== nnrD Bifunctional NAD(P)H-hydrate repair enzyme, Bacteroides thetaiotaomicron ==

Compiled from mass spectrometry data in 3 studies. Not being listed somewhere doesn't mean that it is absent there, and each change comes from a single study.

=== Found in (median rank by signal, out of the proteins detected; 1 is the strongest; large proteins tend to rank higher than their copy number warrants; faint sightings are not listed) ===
- cultured cells | #900 of 2000 (3 studies, 750 to 1200)
- cultured cells (Bacteroides thetaiotaomicron with Agathobacter rectalis) | #910 of 2000 (1 study)

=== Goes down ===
- rokA (glucokinase) deletion vs wild type — whole cells of Bacteroides thetaiotaomicron VPI-5482 — 1.7-fold (n=5)